# Homo sapiens NEDD8, Ubiquitin-like protein NEDD8 [Q15843] (entries 1 to 268 of 805)

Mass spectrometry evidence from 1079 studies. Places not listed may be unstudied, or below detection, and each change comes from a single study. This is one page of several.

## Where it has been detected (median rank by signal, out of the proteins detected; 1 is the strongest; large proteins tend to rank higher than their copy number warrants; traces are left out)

* NLF cells — rank 58 of 3600 (1 study)
* NBL-S cells — rank 61 of 3900 (1 study)
* HMEC-1 cells — rank 120 of 3300 (1 study)
* neurons — rank 150 of 5800 (1 study)
* double-positive cells — rank 160 of 5800 (1 study)
* skin organoid epidermis — rank 180 of 7100 (1 study)
* 2-cell embryo — rank 210 of 6100 (1 study)
* blastocyst — rank 200 of 5800 (1 study)
* melanoma tumor — rank 150 of 2700 (1 study)
* SK-N-BE(2)-C cells — rank 200 of 4700 (1 study)
* germinal vesicle oocytes — rank 230 of 6000 (1 study)
* SK-MEL-147 cells — rank 280 of 8000 (1 study)
* OVCAR-3 cells — rank 300 of 7300 (3 studies, 220 to 1500)
* iPSC-derived midbrain dopaminergic neurons — rank 300 of 6800 (2 studies, 230 to 360)
* mobilized peripheral blood CD34+ cells — rank 340 of 8300 (1 study)
* BT-474 cells — rank 340 of 8000 (2 studies, 240 to 450)
* BT40 cells — rank 270 of 4600 (1 study)
* kidney organoids — rank 230 of 3500 (1 study)
* HEL cells — rank 290 of 5500 (1 study)
* trigeminal ganglion — rank 200 of 2300 (1 study)
* patient-derived glioblastoma cells — rank 280 of 4100 (1 study)
* leukemic stem/progenitor cells — rank 390 of 7800 (1 study)
* iPSC-derived cardiomyocyte differentiation culture — rank 300 of 4400 (1 study)
* liver endothelial cells — rank 420 of 8400 (1 study)
* kidney endothelial cells — rank 430 of 8500 (1 study)
* BLM cells — rank 410 of 7700 (1 study)
* SK-MEL-2 cells — rank 390 of 6600 (1 study)
* blood outgrowth endothelial cells — rank 450 of 8300 (1 study)
* lung endothelial cells — rank 460 of 8500 (1 study)
* cardiac endothelial cells — rank 460 of 8400 (1 study)
* brain endothelial cells — rank 470 of 8500 (1 study)
* telencephalic organoids — rank 410 of 5900 (1 study)
* endothelial colony forming cells — rank 500 of 8300 (1 study)
* lymphoma cell lines — rank 520 of 9100 (1 study)
* MelJuSo cells — rank 450 of 6700 (1 study)
* SK-BR-3 cells — rank 370 of 4500 (2 studies, 240 to 500)
* aortic smooth muscle cells — rank 400 of 5300 (1 study)
* KKU-100 cells — rank 65 of 130 (1 study)
* differentiated SH-SY5Y cells — rank 220 of 1300 (1 study)
* epidermal keratinocytes — rank 310 of 2600 (2 studies, 230 to 390)
* tumor interstitial fluid — rank 290 of 2200 (1 study)
* QBI-293 cells — rank 520 of 7000 (1 study)
* A431 cells — rank 590 of 7900 (3 studies, 570 to 1100)
* microglia — rank 570 of 7200 (1 study)
* NCI-H660 cells — rank 660 of 9500 (1 study)
* bone marrow plasma cells — rank 420 of 3900 (1 study)
* BEAS-2B cells — rank 340 of 2500 (3 studies, 190 to 370)
* LX-2 cells — rank 600 of 7300 (2 studies, 580 to 610)
* neural retina — rank 200 of 810 (1 study)
* NCI-H2030 cells — rank 530 of 5600 (2 studies, 260 to 800)
* prefrontal cortex — rank 290 of 1600 (1 study)
* SH-SY5Y cells — rank 610 of 7000 (13 studies, middle half 320 to 970)
* T-ALL cells — rank 500 of 4800 (2 studies, 480 to 530)
* KURAMOCHI cells — rank 530 of 5100 (1 study)
* SUM159PT cells — rank 570 of 5500 (3 studies, 330 to 1200)
* H1975 cells — rank 430 of 3000 (1 study)
* kidney tubules — rank 550 of 5000 (1 study)
* KM12SM cells — rank 650 of 6700 (1 study)
* interventricular septum — rank 590 of 5400 (1 study)
* SU-DIPGXIII cells — rank 410 of 2600 (1 study)
* synovial fibroblasts — rank 370 of 2200 (1 study)
* OPM-2 cells — rank 720 of 8100 (1 study)
* bone marrow mesenchymal progenitor cells — rank 470 of 3500 (1 study)
* epidermis of skin equivalent — rank 490 of 3700 (1 study)
* QH cells — rank 480 of 3500 (1 study)
* endometrium — rank 510 of 4000 (1 study)
* A2780 cells — rank 710 of 7300 (3 studies, 380 to 850)
* jejunal enteroids — rank 690 of 6700 (1 study)
* induced neurons — rank 700 of 6900 (4 studies, 500 to 1600)
* CHME3 cells — rank 520 of 3800 (1 study)
* articular chondrocytes — rank 730 of 7200 (1 study)
* Huh7 xenograft tumor (Homo sapiens with Mus musculus) — rank 570 of 4400 (1 study)
* NIH:OVCAR-3 cells — rank 610 of 4900 (1 study)
* EA.hy926 cells — rank 770 of 7900 (2 studies, 330 to 1200)
* skeletal muscle myotubes — rank 520 of 3600 (1 study)
* Jurkat cells — rank 680 of 6200 (15 studies, middle half 560 to 1100)
* substantia nigra — rank 600 of 4800 (3 studies, 390 to 940)
* head and neck squamous cell carcinoma tumor — rank 840 of 9200 (1 study)
* amygdala — rank 360 of 1700 (1 study)
* BxPC-3 cells — rank 520 of 3400 (2 studies, 510 to 520)
* BT-549 cells — rank 740 of 7000 (3 studies, 470 to 1400)
* umbilical vein endothelial cells — rank 660 of 5400 (5 studies, 420 to 800)
* OVCAR-8 cells — rank 710 of 6000 (3 studies, 430 to 4100)
* OE33 cells — rank 550 of 3700 (1 study)
* LP-1 cells — rank 830 of 8100 (1 study)
* RPMI-8226 cells — rank 640 of 4900 (3 studies, 590 to 2000)
* MV4-11 cells — rank 750 of 6300 (6 studies, 180 to 2200)
* HEK293 Flp-In cells — rank 870 of 8400 (1 study)
* HK-2 cells — rank 650 of 4600 (2 studies, 400 to 900)
* NCI-H23 cells — rank 720 of 5400 (2 studies, 320 to 1100)
* IMR-32 cells — rank 550 of 3200 (1 study)
* BeWo b30 cells — rank 620 of 4000 (1 study)
* astrocytes — rank 620 of 4000 (3 studies, 550 to 2700)
* IGROV1 cells — rank 700 of 5200 (1 study)
* LGG275 astrocytoma cells — rank 710 of 5300 (1 study)
* PANC-1 and stellate cell co-culture — rank 470 of 2200 (1 study)
* sonicate fluid — rank 320 of 1000 (1 study)
* menstrual blood-derived mesenchymal stem cells — rank 360 of 1300 (1 study)
* SW480 and SW620 cells — rank 610 of 3700 (1 study)
* TT cells — rank 910 of 8100 (1 study)
* T24 cells — rank 550 of 3000 (3 studies, 470 to 1200)
* neural progenitor cells — rank 770 of 5700 (5 studies, 190 to 1200)
* OV81.2 cells — rank 860 of 7200 (1 study)
* KM12C cells — rank 840 of 6800 (1 study)
* aortic endothelial cells — rank 810 of 6100 (2 studies, 500 to 1100)
* AGS cells — rank 750 of 5300 (3 studies, 290 to 800)
* outer foreskin — rank 260 of 600 (1 study)
* hippocampus — rank 670 of 4100 (3 studies, 400 to 1300)
* temporal lobe — rank 640 of 3800 (1 study)
* CaOV3 cells — rank 740 of 5000 (1 study)
* SK-MEL-239 cells — rank 720 of 4700 (1 study)
* adrenal gland — rank 840 of 6300 (3 studies, 840 to 3700)
* brain — rank 730 of 4700 (3 studies, 590 to 1100)
* MOLT-4 cells — rank 760 of 5000 (1 study)
* LUHMES cells — rank 730 of 4700 (2 studies, 570 to 890)
* tumor — rank 860 of 6200 (1 study)
* ACH-3P cells — rank 550 of 2600 (1 study)
* Expi293F cells — rank 630 of 3400 (1 study)
* myoblasts (Homo sapiens with Zika virus) — rank 620 of 3300 (1 study)
* colon goblet cells — rank 900 of 6800 (1 study)
* pancreatic islets — rank 910 of 6900 (1 study)
* NCI-H1975 cells — rank 810 of 5500 (2 studies, 410 to 1200)
* inner foreskin — rank 260 of 580 (1 study)
* HMy2.C1R cells — rank 970 of 7700 (1 study)
* cortical neurons — rank 510 of 2200 (1 study)
* coronary artery endothelial cells — rank 760 of 4700 (3 studies, 600 to 820)
* middle temporal gyrus — rank 640 of 3200 (1 study)
* anus — rank 560 of 2600 (1 study)
* lateral ganglionic eminence — rank 310 of 770 (1 study)
* subplate — rank 320 of 830 (1 study)
* NT2-D1 cells — rank 780 of 4800 (1 study)
* iPSC-derived astrocytes (Homo sapiens with JC polyomavirus) — rank 980 of 7600 (1 study)
* mesenchymal stem cells — rank 900 of 6300 (3 studies, 840 to 1300)
* LPS141 cells — rank 930 of 6600 (1 study)
* lung adenocarcinoma cells — rank 960 of 7100 (2 studies, 870 to 1100)
* sensorimotor cortex — rank 650 of 3200 (1 study)
* SW480 cells — rank 920 of 6400 (6 studies, 680 to 2200)
* NB1 cells — rank 1100 of 8300 (2 studies, 290 to 1800)
* vertebra — rank 880 of 5700 (1 study)
* jejunal mucosa — rank 940 of 6400 (1 study)
* pheochromocytoma cells — rank 710 of 3600 (1 study)
* HCC1937 cells — rank 750 of 4100 (1 study)
* appendix — rank 530 of 2000 (1 study)
* parietal cortex — rank 720 of 3700 (1 study)
* cardiac organoids — rank 860 of 5200 (2 studies, 530 to 1200)
* AMO-1 cells — rank 750 of 3900 (2 studies, 740 to 750)
* OVSAHO cells — rank 840 of 5000 (1 study)
* left ventricle — rank 910 of 5800 (2 studies, 420 to 1400)
* Ramos cells — rank 810 of 4500 (5 studies, 310 to 3100)
* A549-ACE2 cells (Homo sapiens with Severe acute respiratory syndrome-related coronavirus) — rank 920 of 5700 (1 study)
* cerebral cortex — rank 830 of 4600 (6 studies, 290 to 1600)
* colon organoids — rank 900 of 5400 (2 studies, 520 to 1300)
* stem cell-derived islets — rank 840 of 4700 (1 study)
* striatum — rank 350 of 840 (1 study)
* jejunal enterocytes — rank 960 of 6200 (1 study)
* medial ganglionic eminence — rank 340 of 760 (1 study)
* glioblastoma cells — rank 740 of 3600 (7 studies, 520 to 5200)
* heart left ventricle — rank 690 of 3100 (3 studies, 650 to 3200)
* dorsal subventricular zone — rank 350 of 770 (1 study)
* A1847 cells — rank 830 of 4400 (1 study)
* SW620 cells — rank 1000 of 6700 (4 studies, 710 to 1300)
* MFM223 and MDA-MB-231 cells — rank 1000 of 6900 (1 study)
* cholangiocytes — rank 1100 of 7500 (1 study)
* cardiac microtissue — rank 720 of 3300 (1 study)
* A375R cells — rank 940 of 5600 (1 study)
* embryoid bodies — rank 1100 of 7200 (1 study)
* pancreatic cancer cells — rank 1100 of 7000 (2 studies, 960 to 1200)
* iPSC-derived neurons — rank 1000 of 6600 (5 studies, 220 to 2600)
* high-grade glioma — rank 740 of 3500 (2 studies, 720 to 760)
* alveolar type 2 epithelial cells — rank 640 of 2600 (1 study)
* A375 cells — rank 930 of 5400 (12 studies, middle half 880 to 1600)
* glioblastoma tumor — rank 710 of 3100 (1 study)
* MEG-01 cells — rank 1100 of 7300 (2 studies, 870 to 1300)
* iPSC-derived midbrain progenitor cells — rank 1000 of 6700 (1 study)
* exocrine pancreas — rank 980 of 5800 (2 studies, 910 to 1000)
* dental pulp stem cells — rank 860 of 4400 (1 study)
* Caki-2 cells — rank 400 of 910 (1 study)
* tear fluid and conjunctival cells — rank 430 of 1100 (1 study)
* ocular surface — rank 530 of 1600 (1 study)
* HT-29 cells — rank 1200 of 8300 (4 studies, 600 to 1900)
* JHOC-5 cells — rank 1100 of 6900 (2 studies, 720 to 1500)
* colorectal cancer organoids — rank 1000 of 6200 (3 studies, 630 to 1600)
* blood — rank 770 of 3400 (1 study)
* MCF10A cells — rank 920 of 4900 (8 studies, middle half 840 to 1300)
* 451Lu cells — rank 840 of 4000 (1 study)
* cardiac fibroblasts — rank 840 of 3900 (1 study)
* Purkinje cells — rank 780 of 3400 (1 study)
* ovary — rank 800 of 3600 (2 studies, 800 to 810)
* hippocampal graft (Homo sapiens with Mus musculus) — rank 1200 of 7600 (1 study)
* GSC456 glioblastoma stem cells — rank 1100 of 7000 (1 study)
* Panc-1 cells — rank 1000 of 5600 (8 studies, middle half 720 to 1200)
* melanoma — rank 1200 of 7300 (3 studies, 420 to 3500)
* Flp-In 293 cells — rank 1200 of 7700 (1 study)
* myoblasts — rank 700 of 2700 (2 studies, 670 to 730)
* LNCaP cells — rank 1100 of 6300 (5 studies, 570 to 1600)
* HT-1080 cells — rank 1100 of 6600 (4 studies, 280 to 1700)
* T cells — rank 740 of 3000 (5 studies, 200 to 2400)
* myotubes — rank 690 of 2500 (3 studies, 690 to 1200)
* H441 cells — rank 1200 of 7700 (2 studies, 1200 to 1300)
* luminal progenitor cells — rank 1100 of 5800 (1 study)
* THP-1 cells — rank 1000 of 5500 (10 studies, middle half 820 to 1300)
* teratoma — rank 810 of 3400 (1 study)
* blood serum — rank 510 of 1300 (1 study)
* AML cells — rank 1000 of 5700 (2 studies, 880 to 1200)
* dermal microvascular endothelial cells — rank 1100 of 6700 (2 studies, 1100 to 1200)
* HUVEC — rank 1100 of 6300 (6 studies, 470 to 3700)
* HepaRG cells — rank 660 of 2200 (2 studies, 490 to 830)
* bone marrow — rank 620 of 1900 (1 study)
* ES-2 cells — rank 980 of 4800 (1 study)
* SCC-25 cells — rank 800 of 3300 (1 study)
* dermal interstitial fluid — rank 510 of 1300 (1 study)
* aortic valve — rank 870 of 3800 (1 study)
* HBEC3-KT cells — rank 970 of 4600 (1 study)
* monocyte-derived macrophages — rank 1100 of 5700 (6 studies, 470 to 2800)
* HEK293T cells — rank 1100 of 5400 (39 studies, middle half 660 to 1800)
* SK-N-BE(2) cells — rank 1200 of 6600 (2 studies, 330 to 2000)
* spinal cord — rank 410 of 820 (1 study)
* HFFF-TERT fibroblasts (Homo sapiens with Human betaherpesvirus 5) — rank 1300 of 7800 (1 study)
* LNCaP AI cells — rank 1200 of 6700 (1 study)
* Caco-2 cells — rank 1000 of 4800 (4 studies, 520 to 1700)
* H4 neuroglioma cells — rank 850 of 3500 (1 study)
* fibroblasts — rank 1200 of 6800 (5 studies, 310 to 4000)
* SupT1 cells — rank 700 of 2300 (1 study)
* brain microvascular endothelial cells — rank 1000 of 4900 (5 studies, 600 to 2000)
* cerebellar white matter — rank 440 of 890 (1 study)
* intestinal organoid monolayers (Homo sapiens with microbial community) — rank 1200 of 6300 (1 study)
* gingival crevicular fluid (Homo sapiens with microbial community) — rank 730 of 2500 (1 study)
* H460 cells — rank 800 of 3000 (1 study)
* MD55A3 cells — rank 1300 of 7700 (1 study)
* T-REx-293 cells — rank 1200 of 7100 (2 studies, 1100 to 1300)
* A549 cells — rank 1200 of 6300 (24 studies, middle half 930 to 1800)
* paraganglioma — rank 870 of 3500 (1 study)
* MDA-MB-415 cells — rank 940 of 4000 (1 study)
* H226 cells — rank 830 of 3100 (1 study)
* OCI cells — rank 800 of 2900 (1 study)
* HepG2 cells — rank 1200 of 6200 (17 studies, middle half 680 to 1400)
* MCF-7 cells — rank 970 of 4200 (29 studies, middle half 740 to 1500)
* RPE1 cells — rank 830 of 3000 (5 studies, 490 to 3100)
* HL-60 cells — rank 1100 of 5400 (5 studies, 530 to 3100)
* dermal fibroblasts — rank 1100 of 5300 (8 studies, middle half 720 to 1600)
* U251 cells — rank 1100 of 5700 (2 studies, 870 to 1400)
* subcutaneous adipose tissue — rank 910 of 3600 (2 studies, 700 to 1100)
* HSC-6 cells — rank 860 of 3200 (1 study)
* AC16 cells — rank 1200 of 6500 (2 studies, 640 to 1800)
* U-87 MG cells — rank 1200 of 5700 (2 studies, 1000 to 1300)
* HEK293 cells — rank 1200 of 5700 (44 studies, middle half 630 to 1700)
* 22Rv1 cells — rank 1100 of 5500 (6 studies, 420 to 3300)
* HK-2 cells (Homo sapiens with Severe acute respiratory syndrome coronavirus 2) — rank 1000 of 4300 (1 study)
* T47D cells — rank 950 of 3800 (5 studies, 800 to 2700)
* COR-L24 cells — rank 1400 of 8500 (1 study)
* sputum — rank 480 of 960 (1 study)
* BE(2)-C cells — rank 1100 of 5400 (2 studies, 250 to 2000)
* platelets — rank 730 of 2100 (5 studies, 300 to 1300)
* 143B cells — rank 1100 of 4500 (1 study)
* induced pluripotent stem cells — rank 1300 of 7200 (15 studies, middle half 1100 to 1900)
* choroid plexus organoids — rank 1300 of 6300 (1 study)
* frontal cortex — rank 960 of 3700 (5 studies, 200 to 2200)
* WM-266-4 cells — rank 780 of 2500 (1 study)
* pancreatic stellate cells — rank 820 of 2600 (2 studies, 540 to 1100)
* SW1463 cells — rank 1500 of 8600 (1 study)
* reticulocytes — rank 540 of 1200 (1 study)
* cancer cell lines — rank 1300 of 6900 (2 studies, 830 to 1800)
* pericytes (Homo sapiens with Severe acute respiratory syndrome coronavirus 2) — rank 1300 of 6500 (1 study)
* colorectal tumor — rank 1300 of 6100 (3 studies, 830 to 2500)
* SeAx cells — rank 940 of 3500 (1 study)
* rectal cancer — rank 1000 of 4000 (1 study)
* mesangial cells — rank 1300 of 6800 (1 study)
* intestine — rank 750 of 2200 (1 study)